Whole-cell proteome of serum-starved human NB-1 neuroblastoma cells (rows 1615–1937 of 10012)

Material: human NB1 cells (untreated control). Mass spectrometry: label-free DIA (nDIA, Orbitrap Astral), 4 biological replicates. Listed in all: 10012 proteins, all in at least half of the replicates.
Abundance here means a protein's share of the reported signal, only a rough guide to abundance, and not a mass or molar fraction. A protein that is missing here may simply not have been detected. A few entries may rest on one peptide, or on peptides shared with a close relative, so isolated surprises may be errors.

ALK | 100 ppm
NELFB | 100 ppm
RTCA | 100 ppm
RFC4 | 100 ppm
ARFIP1 | 100 ppm
SNX5 | 100 ppm
PAXBP1 | 100 ppm
NOSTRIN | 100 ppm
SBDS | 100 ppm
PGP | 100 ppm
SEC23IP | 100 ppm
ENY2 | 100 ppm
SNX2 | 100 ppm
NIBAN2 | 100 ppm
ELAC2 | 100 ppm
PUS7 | 100 ppm
STUB1 | 100 ppm
PELP1 | 100 ppm
TMEM97 | 100 ppm
EPS15L1 | 100 ppm
ACOT13 | 100 ppm
PMM2 | 100 ppm
CHD3 | 100 ppm
GORASP2 | 100 ppm
AASDHPPT | 100 ppm
QKI | 100 ppm
TM9SF3 | 100 ppm
GNS | 100 ppm
RBM42 | 100 ppm
SERPINB1 | 100 ppm
SPCS2 | 100 ppm
TCEA1 | 100 ppm
ARL2 | 100 ppm
MRPL41 | 100 ppm
CAPZA2 | 100 ppm
RIPOR2 | 100 ppm
BID | 100 ppm
BCAS2 | 100 ppm
DNMT1 | 100 ppm
SLC25A1 | 100 ppm
NOL7 | 100 ppm
SLC16A1 | 100 ppm
LSM4 | 100 ppm
TP53BP1 | 100 ppm
MSH6 | 100 ppm
DDX46 | 100 ppm
ATG3 | 100 ppm
WDR12 | 100 ppm
CNOT1 | 100 ppm
OPA1 | 100 ppm
GTF2F2 | 100 ppm
SRP9 | 100 ppm
EIF4G3 | 100 ppm
ACTR3B | 100 ppm
RFC3 | 100 ppm
SNRPB2 | 100 ppm
GPS1 | 100 ppm
VRK1 | 100 ppm
CHCHD2 | 100 ppm
MRPS2 | 100 ppm
PPP4C | 99 ppm
UFM1 | 99 ppm
COX17 | 99 ppm
GFPT1 | 99 ppm
TRMT112 | 99 ppm
POLDIP2 | 99 ppm
BCCIP | 99 ppm
CCDC6 | 99 ppm
DNPEP | 99 ppm
HS1BP3 | 99 ppm
CCDC47 | 99 ppm
STAU1 | 98 ppm
CENPF | 98 ppm
NXF1 | 98 ppm
NCAM1 | 98 ppm
EXOSC3 | 98 ppm
SAMM50 | 98 ppm
ASPSCR1 | 98 ppm
RAB3GAP2 | 98 ppm
PRPF3 | 98 ppm
GLS | 98 ppm
DDX27 | 98 ppm
SUMF2 | 98 ppm
CKM | 98 ppm
CMPK1 | 97 ppm
MRPL40 | 97 ppm
NRDC | 97 ppm
ARHGAP17 | 97 ppm
POLR2E | 97 ppm
UBE2D2 | 97 ppm
DDX18 | 97 ppm
GAPVD1 | 97 ppm
CLPTM1L | 97 ppm
MTCL3 | 97 ppm
DNAJC3 | 97 ppm
EMC2 | 97 ppm
CAP2 | 97 ppm
EBNA1BP2 | 97 ppm
CARS1 | 97 ppm
RBM17 | 97 ppm
PPP4R3A | 97 ppm
IK | 96 ppm
AKR1B10 | 96 ppm
TBCD | 96 ppm
CHORDC1 | 96 ppm
GLUL | 96 ppm
SMIM20 | 96 ppm
HSPA13 | 96 ppm
NEFM | 96 ppm
MLKL | 96 ppm
TFCP2 | 96 ppm
EMC1 | 96 ppm
PSMD9 | 96 ppm
SPART | 95 ppm
HEBP1 | 95 ppm
NUDT3 | 95 ppm
FTSJ3 | 95 ppm
FNTA | 95 ppm
MRPL18 | 95 ppm
CUL3 | 95 ppm
MAP4K4 | 95 ppm
MRPS16 | 95 ppm
PSMG1 | 95 ppm
LSM14B | 95 ppm
CDK6 | 95 ppm
LIG3 | 95 ppm
MRPL49 | 95 ppm
ABCD3 | 95 ppm
BTF3L4 | 95 ppm
PREP | 95 ppm
PALS2 | 94 ppm
FAM98A | 94 ppm
EHD1 | 94 ppm
GRSF1 | 94 ppm
STK39 | 94 ppm
KRR1 | 94 ppm
SEC61A2 | 94 ppm
CLPP | 94 ppm
UBQLN1 | 94 ppm
SCD | 94 ppm
LUC7L3 | 93 ppm
LANCL2 | 93 ppm
SLC12A2 | 93 ppm
STRN3 | 93 ppm
THEM6 | 93 ppm
TMX3 | 93 ppm
PYM1 | 93 ppm
BLVRB | 93 ppm
GYG1 | 93 ppm
IVD | 93 ppm
NACA | 93 ppm
NHLRC2 | 93 ppm
TRNT1 | 93 ppm
COPS3 | 93 ppm
CSK | 93 ppm
LZIC | 93 ppm
CSNK2A2 | 93 ppm
CSTF2 | 92 ppm
STAT3 | 92 ppm
LNPEP | 92 ppm
AAMDC | 92 ppm
NDUFB1 | 92 ppm
FLOT1 | 92 ppm
SLC25A10 | 92 ppm
AARS2 | 92 ppm
LBR | 92 ppm
CEP44 | 92 ppm
NIPSNAP2 | 92 ppm
NEFH | 92 ppm
SCAMP1 | 91 ppm
DTD1 | 91 ppm
FUBP3 | 91 ppm
SNW1 | 91 ppm
KCTD12 | 91 ppm
ACO1 | 91 ppm
SH3GLB1 | 91 ppm
PAPSS1 | 91 ppm
MCCC2 | 91 ppm
TMEM123 | 90 ppm
OCIAD2 | 90 ppm
GFM1 | 90 ppm
VPS45 | 90 ppm
HSDL2 | 90 ppm
MRPL1 | 90 ppm
NAA50 | 90 ppm
SLC27A4 | 90 ppm
ACAD9 | 90 ppm
HSPA14 | 90 ppm
SPRYD4 | 90 ppm
SAMHD1 | 90 ppm
ABCF2 | 90 ppm
CLPTM1 | 90 ppm
MINPP1 | 89 ppm
NEFL | 89 ppm
METAP2 | 89 ppm
UBE2D3 | 89 ppm
EFHD2 | 89 ppm
SCRIB | 89 ppm
RHOC | 89 ppm
CPLX2 | 89 ppm
CDK9 | 89 ppm
USP10 | 89 ppm
IRF2BPL | 89 ppm
BAG2 | 89 ppm
STXBP1 | 89 ppm
DPP7 | 89 ppm
TBL1XR1 | 89 ppm
RRS1 | 89 ppm
DNAJC8 | 89 ppm
SQSTM1 | 89 ppm
CDV3 | 89 ppm
LSM7 | 89 ppm
THOP1 | 88 ppm
MYO1C | 88 ppm
VAV2 | 88 ppm
MRPL22 | 88 ppm
MESD | 88 ppm
RELA | 88 ppm
SF3A2 | 88 ppm
CERS2 | 88 ppm
RBM10 | 88 ppm
MTHFD1L | 88 ppm
ARFGAP2 | 88 ppm
CHLSN | 88 ppm
CLUH | 88 ppm
MYEF2 | 88 ppm
MRPL47 | 88 ppm
LOC102724159 | 88 ppm
CGGBP1 | 88 ppm
CHD1L | 88 ppm
UBXN7 | 88 ppm
HECTD4 | 87 ppm
FAM3C | 87 ppm
PABPC4L | 87 ppm
NUP85 | 87 ppm
RBM12 | 87 ppm
AKR7A2 | 87 ppm
BAIAP2 | 87 ppm
SYNM | 87 ppm
HNRNPLL | 87 ppm
GCDH | 87 ppm
EIF2B5 | 87 ppm
SLTM | 87 ppm
TAX1BP3 | 87 ppm
TMEM126A | 87 ppm
RAB5B | 87 ppm
ZMPSTE24 | 87 ppm
DST | 87 ppm
ABRACL | 87 ppm
MRPL37 | 87 ppm
NUP155 | 87 ppm
CPSF1 | 87 ppm
MRPL50 | 87 ppm
ASXL3 | 87 ppm
PSMF1 | 86 ppm
MRPL17 | 86 ppm
GNPDA2 | 86 ppm
NUP133 | 86 ppm
DDX47 | 86 ppm
RAB27A | 86 ppm
DDC | 86 ppm
LNPK | 86 ppm
TSPAN13 | 86 ppm
WBP11 | 86 ppm
MRPS17 | 86 ppm
PPP1R10 | 86 ppm
HDHD5 | 86 ppm
MSTO1 | 86 ppm
CRK | 86 ppm
WDR18 | 85 ppm
ATP6AP1 | 85 ppm
NAA15 | 85 ppm
PPP3CA | 85 ppm
GMPPB | 85 ppm
MICAL1 | 85 ppm
TFAM | 85 ppm
PLOD1 | 85 ppm
SPCS3 | 85 ppm
ENOPH1 | 85 ppm
NCLN | 85 ppm
GTPBP4 | 85 ppm
AARSD1 | 85 ppm
PPP2R5E | 85 ppm
NUP88 | 85 ppm
COMT | 85 ppm
POLR1C | 85 ppm
RTN1 | 85 ppm
PPIL1 | 85 ppm
NELFE | 84 ppm
UBA5 | 84 ppm
PRKAG1 | 84 ppm
TUBG1 | 84 ppm
MRPS31 | 84 ppm
P4HA1 | 84 ppm
SYP | 84 ppm
GNAQ | 84 ppm
ALG5 | 84 ppm
LMAN1 | 84 ppm
SMNDC1 | 84 ppm
SIX5 | 84 ppm
NT5DC2 | 84 ppm
COX7C | 84 ppm
BYSL | 84 ppm
ADISSP | 84 ppm
TBL3 | 84 ppm
TYMS | 84 ppm
ABHD12 | 84 ppm
COX6A1 | 83 ppm
EMC7 | 83 ppm
CRYZ | 83 ppm
BRK1 | 83 ppm
CZIB | 83 ppm
CLU | 83 ppm
ITGA6 | 83 ppm
BRI3BP | 83 ppm
OXCT1 | 83 ppm
EXOC4 | 83 ppm
HINT2 | 83 ppm
ABHD10 | 83 ppm
PTRH2 | 83 ppm
TMED5 | 82 ppm
NIF3L1 | 82 ppm
RPRD1B | 82 ppm